Title: RPL7A (Large ribosomal subunit protein eL8) in Gallus gallus

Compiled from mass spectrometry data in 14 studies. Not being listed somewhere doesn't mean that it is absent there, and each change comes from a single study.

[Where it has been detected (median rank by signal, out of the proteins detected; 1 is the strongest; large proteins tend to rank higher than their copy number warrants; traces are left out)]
* chondrogenic micromass culture; no. 44 of 5900 (1 study)
* embryonic fibroblasts; no. 45 of 2300 (1 study)
* DF-1 cells (Gallus gallus with Infectious bursal disease virus); no. 81 of 2900 (1 study)
* DF-1 cells; no. 89 of 2800 (1 study)
* DT40 cells; no. 130 of 5100 (2 studies, 62 to 200)
* upper beak epithelium; no. 74 of 1500 (1 study)
* midbrain; no. 180 of 5800 (1 study)
* egg tooth; no. 89 of 1400 (1 study)
* bursa of Fabricius (Gallus gallus with Reticuloendotheliosis virus); no. 190 of 5600 (1 study)
* liver; no. 150 of 3300 (2 studies)
* skeletal muscle; no. 190 of 1000 (1 study)
* brain; no. 910 of 6300 (1 study)
* breast muscle; no. 660 of 1300 (1 study)

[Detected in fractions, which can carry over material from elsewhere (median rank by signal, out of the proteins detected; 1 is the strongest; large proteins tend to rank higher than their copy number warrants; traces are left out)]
* DT40 cells, chromatin; no. 450 of 4200 (1 study)

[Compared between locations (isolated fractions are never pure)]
* migrasomes (collagen) vs cell body, in Gallus gallus embryo cells: 2-fold higher (n=3)

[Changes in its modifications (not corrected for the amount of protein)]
* T128 phosphorylation (P32429): 4 h incubation at 37.8 °C vs diapause, in chicken embryos (blastoderm): 1.5-fold higher (n=3)